Title: KLHDC4 (Uncharacterized protein) in Gallus gallus

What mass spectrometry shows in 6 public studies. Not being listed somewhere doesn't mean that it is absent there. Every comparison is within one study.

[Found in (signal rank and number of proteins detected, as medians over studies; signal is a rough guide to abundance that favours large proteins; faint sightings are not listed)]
  DT40 cells [no. 1900 of 5100 (2 studies, 1800 to 2000)]
  midbrain [no. 2000 of 5800 (1 study)]
  chondrogenic micromass culture [no. 2700 of 5900 (1 study)]
  brain [no. 3600 of 6300 (1 study)]

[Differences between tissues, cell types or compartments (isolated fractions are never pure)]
  migrasomes (collagen) vs cell body — Gallus gallus embryo cells — 1.3× lower (n=3)
  migrasomes (trypsin) vs cell body — Gallus gallus embryo cells — 1.5× lower (n=2)